Title: LOC100811247 caffeoyl-CoA O-methyltransferase in Glycine max [I1JE07]

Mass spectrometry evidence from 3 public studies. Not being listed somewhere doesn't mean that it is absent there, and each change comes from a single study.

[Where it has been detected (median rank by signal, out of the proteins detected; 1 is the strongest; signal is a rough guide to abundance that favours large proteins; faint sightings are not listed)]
  leaf: #1600 of 7200 (1 study)
  radicle: #1100 of 3100 (1 study)
  root: #2000 of 5500 (1 study)

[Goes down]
  flooding (2 days) vs non-flooded, in wild type [roots including hypocotyl of 4-day-old soybean seedlings, cultivar Enrei]: 1.6x (n=3)